# ABCI20 – ABC transporter I family member 20, Arabidopsis thaliana

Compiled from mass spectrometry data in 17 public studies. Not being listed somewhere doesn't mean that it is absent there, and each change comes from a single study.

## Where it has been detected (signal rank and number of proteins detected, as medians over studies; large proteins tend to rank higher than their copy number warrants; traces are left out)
- root [no. 1300 of 6600 (5 studies, 920 to 3200)]
- seedling [no. 2100 of 5400 (9 studies, middle half 2000 to 2600)]
- seed [no. 5000 of 7800 (1 study)]

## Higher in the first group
- bpg2 mutant with heterozygous uS10c deletion vs wild type, in 3-day-old Arabidopsis thaliana seedlings: 2.3-fold (n=3)
- light-grown vs dark-grown, in Arabidopsis thaliana cell suspension cultures: 3.7-fold (n=4)
- nitrogen starvation vs control with nitrogen, in Arabidopsis thaliana Col-0 plants: 2.3-fold (n=4)
- carbon starvation vs control with carbon, in atg5 knockout, in Arabidopsis thaliana plants: 1.5-fold (n=4)
- nitrogen starvation vs control with nitrogen, in atg5 knockout, in Arabidopsis thaliana plants: 1.5-fold (n=4)
- carbon starvation vs control with carbon, in atg7 knockout, in Arabidopsis thaliana plants: 1.8-fold (n=4); this study has 2 more such comparisons

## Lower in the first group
- Cvi-0 vs Col-0, imbibed seeds, monosomal fraction, in seeds of Arabidopsis thaliana accession Cvi-0 vs seeds of Arabidopsis thaliana accession Col-0: 5.2-fold (n=3)